Proteins in small extracellular vesicles from mouse 4T1 breast cancer cells [1-222 of 5997]

Small extracellular vesicles, which include exosomes, are vesicles of roughly 30–150 nm released from endosomal compartments or the plasma membrane. They were isolated from the culture medium of 4T1 mouse mammary carcinoma cells. They serve as a reference against which the larger vesicle types can be compared.

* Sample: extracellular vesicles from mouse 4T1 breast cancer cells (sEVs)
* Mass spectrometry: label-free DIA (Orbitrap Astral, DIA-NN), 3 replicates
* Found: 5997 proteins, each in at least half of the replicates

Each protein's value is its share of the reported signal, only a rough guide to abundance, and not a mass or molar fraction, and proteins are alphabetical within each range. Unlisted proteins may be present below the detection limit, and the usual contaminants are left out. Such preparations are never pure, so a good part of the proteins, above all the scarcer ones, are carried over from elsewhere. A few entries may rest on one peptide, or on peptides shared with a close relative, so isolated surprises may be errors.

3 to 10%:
{"gene": "H4c1", "usual location": "nucleus and chromosome"}

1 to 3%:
{"gene": "Arrdc1", "usual location": "cell membrane"}
{"gene": "H1-2", "usual location": "nucleus and chromosome"}
{"gene": "H2az1", "usual location": "nucleus and chromosome"}
{"gene": "H2bc14", "usual location": "nucleus and chromosome"}
{"gene": "Itga3", "usual location": "cell membrane and cell projection"}
{"gene": "Itgb1", "usual location": "cell membrane and cell projection"}
{"gene": "Ptgfrn", "usual location": "endoplasmic reticulum and Golgi"}
{"gene": "Sdcbp", "usual location": "cell junction and focal adhesion"}

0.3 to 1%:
{"gene name": "Actb", "usual location": "cytoplasm and cytoskeleton"}
{"gene name": "Adam10", "usual location": "cell membrane and Golgi"}
{"gene name": "Anxa5", "usual location": ""}
{"gene name": "Anxa6", "usual location": "cytoplasm and melanosome"}
{"gene name": "Bsg", "usual location": "cell membrane and photoreceptor inner segment"}
{"gene name": "Cd81", "usual location": "cell membrane and basolateral cell membrane"}
{"gene name": "Cd82", "usual location": "cell membrane and cytoplasmic vesicle"}
{"gene name": "Clu", "usual location": "secreted and nucleus"}
{"gene name": "Fn1", "usual location": "secreted and extracellular space"}
{"gene name": "Gapdh", "usual location": "cytoplasm and cytosol"}
{"gene name": "Gnas", "usual location": "cell membrane and apical cell membrane"}
{"gene name": "Gnb2", "usual location": "cytoplasm and perinuclear region"}
{"gene name": "H1-3", "usual location": "nucleus and chromosome"}
{"gene name": "H1-4", "usual location": "nucleus and chromosome"}
{"gene name": "H1-5", "usual location": "nucleus and chromosome"}
{"gene name": "Hsp90ab1", "usual location": "cytoplasm and melanosome"}
{"gene name": "Hspa8", "usual location": "cytoplasm and melanosome"}
{"gene name": "Htra1", "usual location": "cell membrane and secreted"}
{"gene name": "Igsf8", "usual location": "cell membrane"}
{"gene name": "Lgals1", "usual location": "secreted and extracellular space"}
{"gene name": "Lgals3bp", "usual location": "secreted and extracellular space"}
{"gene name": "Mfge8", "usual location": "membrane and secreted"}
{"gene name": "Msn", "usual location": "cell membrane and cytoplasm"}
{"gene name": "Mvp", "usual location": "cytoplasm and nucleus"}
{"gene name": "Pdcd6ip", "usual location": "cytoplasm and cytosol"}
{"gene name": "Pfn1", "usual location": "cytoplasm and cytoskeleton"}
{"gene name": "Plscr3", "usual location": "mitochondrion and nucleus"}
{"gene name": "Rab8a", "usual location": "cell membrane and Golgi"}
{"gene name": "Rap1b", "usual location": "cell membrane and cytoplasm"}
{"gene name": "Rpl18", "usual location": "cytoplasm and cytosol"}
{"gene name": "Rpl27a", "usual location": "cytoplasm"}
{"gene name": "Rpl4", "usual location": "cytoplasm"}
{"gene name": "Rps13", "usual location": "cytoplasm and nucleus"}
{"gene name": "Rps25", "usual location": "cytoplasm"}
{"gene name": "Rps27a", "usual location": "cytoplasm and nucleus"}
{"gene name": "Rps9", "usual location": "cytoplasm and nucleus"}
{"gene name": "Tsg101", "usual location": "cytoplasm and early endosome membrane"}
{"gene name": "Ttyh3", "usual location": "cell membrane"}
{"gene name": "Tuba1c", "usual location": "cytoplasm and cytoskeleton"}

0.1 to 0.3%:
{"symbol": "Alcam", "usual location": "cell membrane and cell projection"}
{"symbol": "Aldoa", "usual location": "cytoplasm and myofibril"}
{"symbol": "Anxa1", "usual location": "nucleus and cytoplasm"}
{"symbol": "Anxa11", "usual location": "cytoplasm and melanosome"}
{"symbol": "Anxa2", "usual location": "secreted and extracellular space"}
{"symbol": "Anxa3", "usual location": ""}
{"symbol": "Anxa4", "usual location": "zymogen granule membrane"}
{"symbol": "Arf3", "usual location": "Golgi and cytoplasm"}
{"symbol": "Atp1a1", "usual location": "cell membrane and basolateral cell membrane"}
{"symbol": "Basp1", "usual location": "cell membrane and cell projection"}
{"symbol": "Bmp1", "usual location": "Golgi and secreted"}
{"symbol": "Capn5", "usual location": ""}
{"symbol": "Cct2", "usual location": "cytoplasm"}
{"symbol": "Cct3", "usual location": "cytoplasm"}
{"symbol": "Cct4", "usual location": "cytoplasm and melanosome"}
{"symbol": "Cct6a", "usual location": "cytoplasm"}
{"symbol": "Cd151", "usual location": "cell membrane"}
{"symbol": "Cd44", "usual location": "cell membrane and cell projection"}
{"symbol": "Cd63", "usual location": "cell membrane and lysosome"}
{"symbol": "Cd9", "usual location": "cell membrane and membrane"}
{"symbol": "Cdc42", "usual location": "cell membrane and midbody"}
{"symbol": "Cdh1", "usual location": "cell junction and adherens junction"}
{"symbol": "Cfl1", "usual location": "nucleus and cytoplasm"}
{"symbol": "Chmp4b", "usual location": "cytoplasm and cytosol"}
{"symbol": "Cldn3", "usual location": "cell junction and tight junction"}
{"symbol": "Cldn4", "usual location": "cell junction and tight junction"}
{"symbol": "Clic1", "usual location": "nucleus and cytoplasm"}
{"symbol": "Cltc", "usual location": "cytoplasmic vesicle membrane and membrane"}
{"symbol": "Cp", "usual location": "secreted"}
{"symbol": "Ctnnb1", "usual location": "cytoplasm and nucleus"}
{"symbol": "Ctnnd1", "usual location": "cell junction and adherens junction"}
{"symbol": "Cxadr", "usual location": "cell membrane and basolateral cell membrane"}
{"symbol": "Cystm1", "usual location": "membrane"}
{"symbol": "Eef1a1", "usual location": "cytoplasm and nucleus"}
{"symbol": "Eef2", "usual location": "cytoplasm and nucleus"}
{"symbol": "Ehd1", "usual location": "recycling endosome membrane and early endosome membrane"}
{"symbol": "Ehd2", "usual location": "cell membrane and membrane"}
{"symbol": "Ehd4", "usual location": "early endosome membrane and recycling endosome membrane"}
{"symbol": "Eno1", "usual location": "cytoplasm and cell membrane"}
{"symbol": "Epcam", "usual location": "lateral cell membrane and cell junction"}
{"symbol": "Epha2", "usual location": "cell membrane and cell projection"}
{"symbol": "Farp1", "usual location": "cell membrane and synapse"}
{"symbol": "Fasn", "usual location": "cytoplasm and melanosome"}
{"symbol": "Fmnl2", "usual location": ""}
{"symbol": "Fth1", "usual location": "cytoplasm and cytoplasmic vesicle"}
{"symbol": "Ftl1", "usual location": "cytoplasm and cytoplasmic vesicle"}
{"symbol": "Gna11", "usual location": "cell membrane and cytoplasm"}
{"symbol": "Gnai2", "usual location": "cytoplasm and cytoskeleton"}
{"symbol": "Gnb1", "usual location": ""}
{"symbol": "Gpa33", "usual location": "membrane"}
{"symbol": "Gpc1", "usual location": "cell membrane and endosome"}
{"symbol": "Gprc5a", "usual location": "cell membrane"}
{"symbol": "H2-K1", "usual location": "membrane"}
{"symbol": "Hsp90aa1", "usual location": "nucleus and cytoplasm"}
{"symbol": "Hspg2", "usual location": "secreted and extracellular space"}
{"symbol": "Ifitm3", "usual location": "cell membrane and late endosome membrane"}
{"symbol": "Itga2", "usual location": "membrane"}
{"symbol": "Itga6", "usual location": "cell membrane"}
{"symbol": "Itgav", "usual location": "cell membrane and cell junction"}
{"symbol": "Itgb4", "usual location": "cell membrane and cell junction"}
{"symbol": "Itgb5", "usual location": "cell membrane"}
{"symbol": "Kras", "usual location": "cell membrane and endomembrane system"}
{"symbol": "Ldha", "usual location": "cytoplasm"}
{"symbol": "Lsr", "usual location": "cell membrane and cell junction"}
{"symbol": "Mif", "usual location": "secreted and cytoplasm"}
{"symbol": "Mug1", "usual location": "secreted"}
{"symbol": "Mvb12a", "usual location": "cytoplasm and cytoskeleton"}
{"symbol": "Mvb12b", "usual location": "endosome and late endosome membrane"}
{"symbol": "Myadm", "usual location": "membrane"}
{"symbol": "Nt5e", "usual location": "cell membrane"}
{"symbol": "P10404", "usual location": "virion membrane and cell membrane"}
{"symbol": "Pabpc1", "usual location": "cytoplasm and stress granule"}
{"symbol": "Pcbp2", "usual location": "nucleus and cytoplasm"}
{"symbol": "Pdcd6", "usual location": "endoplasmic reticulum and cytoplasmic vesicle"}
{"symbol": "Phgdh", "usual location": ""}
{"symbol": "Pkm", "usual location": "cytoplasm and nucleus"}
{"symbol": "Plet1", "usual location": "apical cell membrane"}
{"symbol": "Plscr1", "usual location": "cell membrane and nucleus"}
{"symbol": "Ppia", "usual location": "cytoplasm and secreted"}
{"symbol": "Prdx1", "usual location": "cytoplasm"}
{"symbol": "Prom2", "usual location": "apical cell membrane and basolateral cell membrane"}
{"symbol": "Psma1", "usual location": "cytoplasm and nucleus"}
{"symbol": "Ptk7", "usual location": "membrane and cell junction"}
{"symbol": "Rab5c", "usual location": "cell membrane and early endosome membrane"}
{"symbol": "Rab7a", "usual location": "cytoplasmic vesicle and phagosome membrane"}
{"symbol": "Rac1", "usual location": "cell membrane and melanosome"}
{"symbol": "Rack1", "usual location": "cell membrane and cytoplasm"}
{"symbol": "Ran", "usual location": "nucleus and cytoplasm"}
{"symbol": "Rap2b", "usual location": "recycling endosome membrane"}
{"symbol": "Rhoa", "usual location": "cell membrane and cytoplasm"}
{"symbol": "Rpl11", "usual location": "nucleus and nucleolus"}
{"symbol": "Rpl12", "usual location": "cytoplasm"}
{"symbol": "Rpl13", "usual location": "cytoplasm"}
{"symbol": "Rpl13a", "usual location": "cytoplasm"}
{"symbol": "Rpl14", "usual location": "cytoplasm"}
{"symbol": "Rpl15", "usual location": "cytoplasm"}
{"symbol": "Rpl17", "usual location": "cytoplasm"}
{"symbol": "Rpl22", "usual location": "cytoplasm"}
{"symbol": "Rpl26", "usual location": "cytoplasm"}
{"symbol": "Rpl3", "usual location": "nucleus and nucleolus"}
{"symbol": "Rpl34", "usual location": "cytoplasm and cytosol"}
{"symbol": "Rpl35", "usual location": "cytoplasm"}
{"symbol": "Rpl6", "usual location": "cytoplasm and cytosol"}
{"symbol": "Rpl7", "usual location": "cytoplasm"}
{"symbol": "Rpl7a", "usual location": "cytoplasm"}
{"symbol": "Rpl9", "usual location": "cytoplasm"}
{"symbol": "Rplp0", "usual location": "nucleus and cytoplasm"}
{"symbol": "Rplp2", "usual location": ""}
{"symbol": "Rps14", "usual location": "cytoplasm and nucleus"}
{"symbol": "Rps15a", "usual location": "cytoplasm and nucleus"}
{"symbol": "Rps16", "usual location": "cytoplasm and nucleus"}
{"symbol": "Rps18", "usual location": "cytoplasm"}
{"symbol": "Rps19", "usual location": "cytoplasm and nucleus"}
{"symbol": "Rps2", "usual location": "cytoplasm and nucleus"}
{"symbol": "Rps23", "usual location": "cytoplasm and cytosol"}
{"symbol": "Rps3", "usual location": "cytoplasm and nucleus"}
{"symbol": "Rps3a", "usual location": "cytoplasm and nucleus"}
{"symbol": "Rps4x", "usual location": "cytoplasm and nucleus"}
{"symbol": "Rps5", "usual location": "cytoplasm and nucleus"}
{"symbol": "Rps6", "usual location": "cytoplasm and nucleus"}
{"symbol": "Rps8", "usual location": "cytoplasm and membrane"}
{"symbol": "Rras", "usual location": "cell membrane"}
{"symbol": "Scarb1", "usual location": "cell membrane and membrane"}
{"symbol": "Sdcbp2", "usual location": "cytoplasm and nucleus"}
{"symbol": "Slc16a1", "usual location": "cell membrane and basolateral cell membrane"}
{"symbol": "Slc1a5", "usual location": "cell membrane and melanosome"}
{"symbol": "Slc29a1", "usual location": "basolateral cell membrane and apical cell membrane"}
{"symbol": "Slc3a2", "usual location": "apical cell membrane and cell membrane"}
{"symbol": "Slc44a1", "usual location": "cell membrane and mitochondrion"}
{"symbol": "Slc44a2", "usual location": "cell membrane and mitochondrion"}
{"symbol": "Slc6a6", "usual location": "cell membrane"}
{"symbol": "Smpdl3b", "usual location": "secreted and cell membrane"}
{"symbol": "Tcp1", "usual location": "cytoplasm and cytosol"}
{"symbol": "Thbs1", "usual location": "secreted and cell surface"}
{"symbol": "Tmprss11e", "usual location": "cell membrane and secreted"}
{"symbol": "Tpi1", "usual location": "cytoplasm"}
{"symbol": "Tspan14", "usual location": "cell membrane"}
{"symbol": "Tspan3", "usual location": "membrane"}
{"symbol": "Tspan4", "usual location": "membrane"}
{"symbol": "Tspan9", "usual location": "membrane"}
{"symbol": "Tuba4a", "usual location": "cytoplasm and cytoskeleton"}
{"symbol": "Tubb5", "usual location": "cytoplasm and cytoskeleton"}
{"symbol": "Tubb6", "usual location": "cytoplasm and cytoskeleton"}
{"symbol": "Vcp", "usual location": "cytoplasm and cytosol"}
{"symbol": "Vps37c", "usual location": "late endosome membrane"}
{"symbol": "Vps4b", "usual location": "late endosome membrane"}
{"symbol": "Ywhaz", "usual location": "cytoplasm and melanosome"}

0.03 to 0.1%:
{"gene": "Ahcy", "usual location": "cytoplasm and melanosome"}
{"gene": "Aprt", "usual location": "cytoplasm"}
{"gene": "Arhgdia", "usual location": "cytoplasm"}
{"gene": "Atp1b3", "usual location": "apical cell membrane and basolateral cell membrane"}
{"gene": "Cct7", "usual location": "cytoplasm"}
{"gene": "Cct8", "usual location": "cytoplasm and cytoskeleton"}
{"gene": "Cd47", "usual location": "cell membrane"}
{"gene": "Ctnna1", "usual location": "cytoplasm and cytoskeleton"}
{"gene": "F11r", "usual location": "cell junction and tight junction"}
{"gene": "Itch", "usual location": "cell membrane and cytoplasm"}
{"gene": "Lamp1", "usual location": "lysosome and endosome membrane"}
{"gene": "Lyn", "usual location": "cell membrane and nucleus"}
{"gene": "Mmp14", "usual location": "cell membrane and melanosome"}
{"gene": "Mpzl1", "usual location": "membrane"}
{"gene": "Nedd4l", "usual location": "cytoplasm and Golgi"}
{"gene": "Pxdn", "usual location": "secreted and extracellular space"}
{"gene": "Rpl10a", "usual location": "cytoplasm"}
{"gene": "Rpl21", "usual location": "cytoplasm and cytosol"}
{"gene": "Rps20", "usual location": "cytoplasm"}
{"gene": "Rpsa", "usual location": "cell membrane and cytoplasm"}
{"gene": "Serinc2", "usual location": "cell membrane"}
{"gene": "Sh3gl1", "usual location": "cytoplasm and early endosome membrane"}
{"gene": "Sri", "usual location": "cytoplasm and sarcoplasmic reticulum membrane"}
{"gene": "St14", "usual location": "membrane"}
{"gene": "Vps25", "usual location": "cytoplasm and endosome membrane"}
{"gene": "Vps28", "usual location": "cell membrane and late endosome membrane"}
{"gene": "Vps37b", "usual location": "late endosome membrane"}

Hallmark small-vesicle proteins rank high: syntenin-1, ALIX (Pdcd6ip), TSG101, the tetraspanins CD81 and CD82, and the CD9 partners Ptgfrn and Igsf8. Arrdc1, which drives budding of arrestin-domain microvesicles, is also prominent. Linker and core histones are among the most abundant proteins, so the preparation carries chromatin.